Homo sapiens WAC (WW domain-containing adapter protein with coiled-coil) (entries 1 to 219 of 438)

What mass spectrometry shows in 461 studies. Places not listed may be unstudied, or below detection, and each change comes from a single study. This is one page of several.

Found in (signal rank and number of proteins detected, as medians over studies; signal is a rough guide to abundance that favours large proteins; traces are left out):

- Flp-In T-REx 293 cells  no. 1400 of 8300 (1 study)
- K029A cells  no. 1400 of 6600 (1 study)
- mammary xenograft tumor (Homo sapiens with Mus musculus)  no. 1500 of 8100 (1 study)
- LS180 cells  no. 1900 of 11000 (1 study)
- Merkel cell carcinoma xenograft tumor (Homo sapiens with Mus musculus)  no. 2200 of 11000 (1 study)
- cancer cell lines  no. 1800 of 7300 (1 study)
- KYSE-270 cells  no. 2000 of 8300 (1 study)
- COR-L24 cells  no. 2200 of 8500 (1 study)
- SNU-C5 cells (Homo sapiens with Escherichia coli)  no. 2400 of 9100 (1 study)
- 451Lu cells  no. 1600 of 4000 (1 study)
- SNU-C5 cells  no. 2200 of 8000 (1 study)
- SK-BR-3 cells  no. 1900 of 5600 (3 studies, 670 to 3400)
- OCI-AML3 cells  no. 1700 of 4500 (2 studies, 1000 to 2400)
- lymphoma cell lines  no. 2700 of 9100 (1 study)
- HLE-B3 cells  no. 1900 of 4600 (1 study)
- HEK293T cells (Homo sapiens with Severe acute respiratory syndrome coronavirus 2)  no. 2100 of 5200 (1 study)
- C-28/I2 cells  no. 1800 of 3800 (1 study)
- UT-7 cells  no. 2200 of 5900 (1 study)
- giant cell tumor of bone cells  no. 2500 of 7000 (1 study)
- TT cells  no. 2600 of 8100 (1 study)
- SW1990 cells  no. 2500 of 7000 (1 study)
- spleen  no. 1700 of 3200 (1 study)
- SEM cells  no. 2700 of 8100 (1 study)
- SK-MEL-2 cells  no. 2400 of 6600 (1 study)
- HEL92.1.7 cells  no. 2300 of 5800 (1 study)
- NCI-H929 cells  no. 2800 of 8500 (1 study)
- MD55A3 cells  no. 2700 of 7700 (1 study)
- osteosarcoma cells  no. 2600 of 7100 (1 study)
- NB1 cells  no. 2900 of 8300 (2 studies, 2600 to 3200)
- iPSC-derived midbrain progenitor cells  no. 2600 of 6700 (1 study)
- CD34+ hematopoietic stem/progenitor cells  no. 2700 of 7000 (1 study)
- bone marrow plasma cells  no. 2500 of 5900 (1 study)
- TIG-3 cells  no. 2600 of 6700 (1 study)
- 1321N1 cells  no. 3400 of 11000 (1 study)
- bone marrow mesenchymal stem cells  no. 2800 of 7100 (1 study)
- fibroblasts (Homo sapiens with Murine respirovirus)  no. 2800 of 7300 (1 study)
- SF188 cells  no. 1800 of 2800 (1 study)
- RKO cells  no. 2600 of 6100 (6 studies, 1800 to 3400)
- AsPC-1 cells  no. 2700 of 6700 (1 study)
- fibroblasts (Homo sapiens with Human betaherpesvirus 5)  no. 2800 of 6900 (1 study)
- OPM-2 cells  no. 3000 of 8100 (1 study)
- SK-N-BE(2) cells  no. 2700 of 6600 (2 studies, 2600 to 2900)
- RS4;11 cells  no. 2600 of 5800 (1 study)
- RPE-1 cells  no. 2300 of 4600 (1 study)
- neutrophils  no. 1700 of 2500 (1 study)
- WM-266-4 cells  no. 1700 of 2500 (1 study)
- embryonic stem cells  no. 3200 of 9000 (3 studies, 3100 to 3300)
- JJN-3 cells  no. 3200 of 8400 (1 study)
- iPSC-derived retinal pigment epithelium  no. 3000 of 7600 (1 study)
- MEL202 R625G-DEG cells  no. 3100 of 7900 (1 study)
- SU.86.86 cells  no. 3100 of 7900 (1 study)
- iPSC-derived dopaminergic neurons  no. 3300 of 8800 (1 study)
- WaGa cells (Homo sapiens with Merkel cell polyomavirus)  no. 2300 of 4200 (1 study)
- OCI-AML5 cells  no. 2700 of 5900 (1 study)
- AML cells  no. 2700 of 5700 (3 studies, 2200 to 3300)
- D283 Med cells  no. 3500 of 9600 (1 study)
- RC-K8 cells  no. 3100 of 7800 (1 study)
- OVCAR-8 cells  no. 2800 of 6000 (1 study)
- THP-1 cells (Homo sapiens with Semliki Forest virus)  no. 2500 of 4900 (1 study)
- BT-20 cells  no. 3200 of 8100 (1 study)
- ovarian clear cell carcinoma cells  no. 2800 of 6100 (1 study)
- SK-N-BE(2) cells (Homo sapiens with Human alphaherpesvirus 3)  no. 2700 of 5600 (1 study)
- LM3 cells  no. 2600 of 5300 (1 study)
- Ramos cells  no. 2600 of 5400 (4 studies, 1000 to 2900)
- Jurkat cells  no. 2900 of 6700 (12 studies, middle half 2700 to 3300)
- QBI-293 cells  no. 3000 of 7000 (1 study)
- KG-1a cells  no. 2800 of 6000 (1 study)
- HEK293A cells  no. 2400 of 4400 (1 study)
- Huh7 cells (Homo sapiens with SARS coronavirus)  no. 2900 of 6500 (1 study)
- neurons  no. 2700 of 5800 (1 study)
- NBL-S cells  no. 2300 of 3900 (1 study)
- HCT116 cells  no. 2800 of 6000 (23 studies, middle half 2600 to 3600)
- NLF cells  no. 2200 of 3600 (1 study)
- Kasumi-1 cells  no. 2400 of 4500 (3 studies, 1700 to 2600)
- SD-1 cells  no. 2800 of 5700 (1 study)
- T-ALL cells  no. 3200 of 7500 (1 study)
- DLD-1 cells  no. 3500 of 8900 (3 studies, 3000 to 4100)
- urothelial cells (Homo sapiens with BK polyomavirus)  no. 3200 of 7500 (1 study)
- ME-1 cells  no. 2800 of 5800 (1 study)
- THP-1 macrophages  no. 3100 of 7100 (1 study)
- ML-2 cells  no. 2800 of 5800 (1 study)
- BLM cells  no. 3300 of 7700 (1 study)
- umbilical vein endothelial cells  no. 3000 of 6500 (1 study)
- MM.1S cells  no. 2900 of 5900 (7 studies, 2000 to 3700)
- neural progenitor cells  no. 3200 of 7300 (3 studies, 3000 to 4600)
- memory T cells  no. 2800 of 5500 (1 study)
- NCI-H2030 cells  no. 2800 of 5600 (2 studies, 2700 to 2900)
- THP-1 cells  no. 2900 of 6100 (9 studies, middle half 2700 to 3500)
- OCI-AML2 cells  no. 2700 of 5200 (2 studies, 2500 to 3000)
- H460 cells  no. 3100 of 6500 (1 study)
- HUVEC  no. 3500 of 8500 (3 studies, 3200 to 5500)
- HPAC cells  no. 3000 of 6100 (1 study)
- monocytes  no. 2400 of 3900 (1 study)
- SET-2 cells  no. 2900 of 5900 (1 study)
- MV4-11 cells  no. 3200 of 7000 (4 studies, 2700 to 4600)
- urothelial cells  no. 3300 of 7500 (1 study)
- EOL-1 cells  no. 2900 of 5900 (1 study)
- trophectoderm-like cells  no. 3600 of 8600 (1 study)
- BeWo b30 cells  no. 2200 of 3400 (1 study)
- PLB-985 cells  no. 2900 of 5900 (1 study)
- Ewing sarcoma cells  no. 3300 of 7300 (1 study)
- SK-MEL-28 cells  no. 4000 of 11000 (1 study)
- NALM-6 cells  no. 3500 of 8100 (1 study)
- HEK293T cells  no. 3100 of 6300 (22 studies, middle half 2600 to 3700)
- A431 cells  no. 3500 of 8000 (2 studies, 2500 to 4400)
- SK-MEL-239 cells  no. 2700 of 4700 (1 study)
- SK-MEL-147 cells  no. 3500 of 8000 (1 study)
- MOLT-4 cells  no. 2900 of 5600 (2 studies, 2500 to 3300)
- T-REx-293 cells  no. 3300 of 7100 (2 studies, 3100 to 3500)
- prostate cancer cells  no. 3800 of 9600 (1 study)
- SIG-M5 cells  no. 3000 of 5800 (1 study)
- Caco-2 cells  no. 3200 of 6800 (3 studies, 2000 to 4400)
- LP-1 cells  no. 3600 of 8100 (1 study)
- hESC-derived organoids  no. 3300 of 7200 (1 study)
- tumor  no. 3100 of 6200 (1 study)
- KG-1 cells  no. 3100 of 6000 (1 study)
- AMO-1 cells  no. 2900 of 5300 (1 study)
- SKOV3-IP1 cells  no. 3100 of 6300 (1 study)
- HMy2.C1R cells  no. 3500 of 7700 (1 study)
- PeTa cells  no. 2400 of 3700 (1 study)
- 293T cells (Homo sapiens with Severe acute respiratory syndrome coronavirus 2)  no. 3500 of 7600 (1 study)
- 293T cells  no. 3500 of 7600 (1 study)
- HMC3 cells  no. 3600 of 8100 (2 studies, 3300 to 3900)
- double-positive cells  no. 3000 of 5800 (1 study)
- VCaP cells  no. 3200 of 6300 (2 studies, 2600 to 3800)
- iPSC-derived cardiac cells  no. 3300 of 6800 (1 study)
- AGS cells  no. 2900 of 5200 (2 studies, 2800 to 3000)
- MOLM-13 cells  no. 3100 of 5800 (3 studies, 2300 to 3300)
- MCF10A cells  no. 3400 of 7200 (5 studies, 3200 to 4700)
- lentoid bodies  no. 3800 of 8700 (1 study)
- MM6 cells  no. 3100 of 5900 (1 study)
- MDA-MB-231-LM2 cells  no. 3000 of 5600 (1 study)
- T24 cells  no. 3600 of 7700 (2 studies, 3500 to 3600)
- KBM-7 cells  no. 3500 of 7500 (1 study)
- SCC13 cells  no. 2700 of 4400 (1 study)
- BT-474 cells  no. 3200 of 6100 (3 studies, 2900 to 3200)
- THP-1 macrophages (Homo sapiens with Vaccinia virus)  no. 3500 of 7200 (1 study)
- U937 cells  no. 3200 of 6100 (4 studies, 2900 to 3600)
- SUM159PT cells  no. 3200 of 6000 (4 studies, 2700 to 3300)
- osteoblasts  no. 3400 of 7100 (1 study)
- mobilized peripheral blood CD34+ cells  no. 3700 of 8300 (1 study)
- A1847 cells  no. 2700 of 4400 (1 study)
- 22Rv1 cells  no. 2900 of 5100 (5 studies, 1900 to 3600)
- MUTZ-3 cells  no. 2700 of 4200 (1 study)
- UM-UC-3 cells  no. 3000 of 5200 (1 study)
- cultured breast cell line  no. 3500 of 6900 (1 study)
- renal proximal tubular epithelial cells (Homo sapiens with BK polyomavirus)  no. 3600 of 7500 (1 study)
- U2OS cells  no. 3400 of 6600 (9 studies, middle half 3000 to 3500)
- K562 cells  no. 3500 of 7000 (14 studies, middle half 3200 to 4100)
- OVCAR-3 cells  no. 3900 of 8700 (2 studies, 3800 to 3900)
- OCI-Ly1 cells  no. 3700 of 7900 (1 study)
- mesenchymal stem cells  no. 3500 of 6900 (2 studies, 3100 to 3900)
- PL-21 cells  no. 3200 of 5700 (1 study)
- NB4 cells  no. 3200 of 6000 (1 study)
- BT-549 cells  no. 3600 of 7200 (2 studies, 3500 to 3700)
- A375 cells  no. 3400 of 6500 (8 studies, middle half 3100 to 3900)
- U1 cells (Homo sapiens with Human immunodeficiency virus 1)  no. 3400 of 6400 (1 study)
- A549-ACE2 cells  no. 3200 of 5700 (3 studies, 3100 to 3700)
- SH-SY5Y cells  no. 3700 of 7500 (12 studies, middle half 3200 to 4000)
- renal proximal tubular epithelial cells  no. 3700 of 7500 (1 study)
- JeKo-1 cells  no. 3200 of 5500 (1 study)
- HFF-1 cells  no. 3600 of 7200 (2 studies, 3500 to 3700)
- NCI-H660 cells  no. 4200 of 9500 (1 study)
- cultured cancer cells  no. 3900 of 8300 (1 study)
- T2 cells  no. 2900 of 4700 (1 study)
- A549-ACE2 cells (Homo sapiens with Severe acute respiratory syndrome coronavirus 2)  no. 3200 of 5700 (3 studies, 3100 to 3900)
- leukemic stem/progenitor cells  no. 3800 of 7800 (1 study)
- MDA-MB-231 cells  no. 3400 of 6300 (14 studies, middle half 2800 to 3800)
- A2780 cells  no. 3700 of 7300 (1 study)
- MCF-7 cells  no. 3800 of 7800 (9 studies, middle half 3300 to 4200)
- MDA-MB-468 cells  no. 3900 of 8200 (2 studies, 3400 to 4500)
- HEK293 cells  no. 3700 of 7100 (30 studies, middle half 3000 to 4500)
- cortical organoids  no. 3400 of 6100 (1 study)
- Huh7 cells (Homo sapiens with Severe acute respiratory syndrome coronavirus 2)  no. 3800 of 7600 (1 study)
- AC16 cells  no. 3500 of 6500 (2 studies, 3200 to 3800)
- SKM-1 cells  no. 3400 of 6000 (1 study)
- pancreatic cancer cells  no. 3500 of 6300 (1 study)
- Flp-In 293 cells  no. 3800 of 7700 (1 study)
- HAP1 cells  no. 3700 of 7200 (7 studies, 2600 to 5100)
- fibroblasts  no. 3800 of 7300 (3 studies, 2900 to 4200)
- Huh7 cells (Homo sapiens with MERS coronavirus)  no. 3700 of 6900 (1 study)
- TEX cells  no. 3600 of 6800 (1 study)
- LS174T cells  no. 3400 of 6000 (1 study)
- T cells  no. 2900 of 4400 (1 study)
- HL-60 cells  no. 3200 of 5300 (3 studies, 1700 to 4000)
- HFFF-TERT fibroblasts (Homo sapiens with human cytomegalovirus)  no. 3800 of 7300 (1 study)
- peripheral blood AML blasts  no. 3300 of 5500 (1 study)
- Mono-Mac-6 cells  no. 3500 of 6000 (1 study)
- HT-29 cells  no. 4300 of 9100 (3 studies, 2900 to 4700)
- MAST109 cells  no. 4200 of 8700 (1 study)
- LS1034 cells  no. 4000 of 7900 (1 study)
- testis  no. 3400 of 5700 (1 study)
- iPSC-derived myoblasts  no. 3400 of 5700 (1 study)
- Huh7 cells  no. 3900 of 7600 (7 studies, 3700 to 5600)
- KM12SM cells  no. 3700 of 6700 (1 study)
- pancreas  no. 3600 of 6200 (1 study)
- HaCaT cells  no. 4200 of 8400 (3 studies, 2900 to 4400)
- induced neurons  no. 4000 of 7600 (3 studies, 3600 to 4500)
- Calu-3 cells (Homo sapiens with Severe acute respiratory syndrome coronavirus 2)  no. 3900 of 7400 (3 studies, 3700 to 4300)
- iPSC-derived cardiomyocytes  no. 3600 of 6200 (3 studies, 2500 to 3800)
- pancreatic neuroendocrine neoplasm  no. 3800 of 7000 (1 study)
- colorectal tumor  no. 4100 of 8000 (2 studies, 2900 to 5400)
- MIA PaCa-2 cells  no. 3800 of 6800 (5 studies, 2600 to 5800)
- AC16 cells (Homo sapiens with Severe acute respiratory syndrome coronavirus 2)  no. 3000 of 4400 (1 study)
- induced pluripotent stem cells  no. 4100 of 7800 (11 studies, middle half 3300 to 4500)
- MEG-01 cells  no. 3900 of 7300 (2 studies, 3600 to 4300)
- KM12C cells  no. 3800 of 6800 (1 study)
- peripheral blood mononuclear cells  no. 3600 of 5900 (3 studies, 3400 to 4600)
- T47D cells  no. 3700 of 6200 (2 studies, 3600 to 3700)
- MCF7 and T47D cells  no. 4000 of 7400 (1 study)
- cerebral organoids  no. 4000 of 7500 (3 studies, 3700 to 4700)
- SW620 cells  no. 3800 of 6800 (3 studies, 3700 to 4500)
- Calu-3 cells  no. 4000 of 7400 (2 studies, 3800 to 4300)
- A549 cells  no. 4000 of 7300 (14 studies, middle half 3400 to 4200)
- naive T cells  no. 3400 of 5400 (1 study)
- HEK293 Flp-In cells  no. 4300 of 8400 (1 study)
- colon cancer cells  no. 3700 of 6100 (1 study)
- HaCaT cells (Homo sapiens with Human alphaherpesvirus 1)  no. 3800 of 6600 (1 study)
- KM12 cells  no. 3900 of 6700 (1 study)